== Plasmodium falciparum MAL7P1.110, Inosine triphosphate pyrophosphatase [Q8IBP3] ==

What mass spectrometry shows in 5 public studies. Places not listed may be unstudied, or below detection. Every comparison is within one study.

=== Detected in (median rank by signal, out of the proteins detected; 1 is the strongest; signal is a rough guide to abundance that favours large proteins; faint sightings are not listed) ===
  cultured cells  #870 of 3800 (2 studies, 710 to 1000)
  stage V gametocytes  #730 of 2300 (1 study)
  asexual blood stage (Plasmodium falciparum with Homo sapiens)  #1500 of 5900 (1 study)
  gametocytes  #1700 of 3300 (2 studies, 570 to 2900)